# Cercam Inactive glycosyltransferase 25 family member 3 in Mus musculus [A3KGW5]

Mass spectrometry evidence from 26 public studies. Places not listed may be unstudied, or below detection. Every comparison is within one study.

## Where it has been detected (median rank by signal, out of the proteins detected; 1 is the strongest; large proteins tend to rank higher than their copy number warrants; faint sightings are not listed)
• fibroblasts  no. 2000 of 7900 (1 study)
• cortical astrocytes  no. 2500 of 6500 (1 study)
• skin fibroblasts  no. 2300 of 5400 (1 study)
• Y1 cells  no. 2200 of 3400 (1 study)
• calvarial osteoblasts  no. 2700 of 4800 (1 study)
• testis  no. 3800 of 9500 (2 studies, 1900 to 5700)
• lung fibroblasts  no. 3600 of 7100 (1 study)
• pericytes  no. 3300 of 5000 (1 study)
• embryonic fibroblasts  no. 3900 of 6700 (7 studies, 2500 to 4700)
• spermatocytes  no. 4600 of 7000 (1 study)
• posterior presomitic mesoderm  no. 4900 of 7800 (1 study)
• anterior presomitic mesoderm  no. 5300 of 7800 (1 study)
• visceral adipose tissue  no. 5700 of 8700 (1 study)
• subcutaneous adipose tissue  no. 5800 of 8700 (1 study)

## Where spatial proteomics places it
• endoplasmic reticulum and golgi apparatus  E14TG2a cells

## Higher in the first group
• Igf2 GGCT motif deletion vs wild type [C2C12 mouse myoblast cell lysates]: 3x
• T-cadherin siRNA vs control siRNA [C2C12 mouse myotubes]: 1.7x (n=4)
• CD3/CD28 activation for 24 h vs non-stimulated, empty vector [primary CD4+ T cells from mice transduced with an empty vector]: quantified only in Control 24 h (n=4)
• CD3/CD28 activation for 48 h vs non-stimulated, empty vector [primary CD4+ T cells from mice transduced with an empty vector]: quantified only in Control 48 h (n=4)
• 32 °C vs 37 °C, both in 350 mOsm/l medium [quiescent primary lung fibroblasts from mice, grown to confluence in culture]: 1.3x (n=2)

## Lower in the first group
• Compound 27 Elovl1 inhibitor (7 days) vs vehicle [membrane fraction of bone marrow cells from INR leukemic mice co-cultured with bone marrow endothelial cells]: 1.5x (n=3)
• day 3 vs day 0 of reprogramming, CYLD-deficient [mouse embryonic fibroblasts and early iPSC colonies during reprogramming with Yamanaka factors]: 1.6x (n=3)
• 450 mOsm/l medium vs 350 mOsm/l control, both at 37 °C [quiescent primary lung fibroblasts from mice, grown to confluence in culture]: 2.6x (n=2)
• siRNA knockdown vs negative control siRNA [cultured NG2-positive pericytes from mouse skin]: 1.9x (n=3)
• zygotene vs leptotene spermatocytes [sorted male germ cells from mouse testis]: 1.8x (n=3)
• early pachytene vs zygotene spermatocytes [sorted male germ cells from mouse testis]: 2.2x (n=3)
• 4 weeks vs 1 week of age [spleen of C57BL/6J mice]: 2.6x (n=10)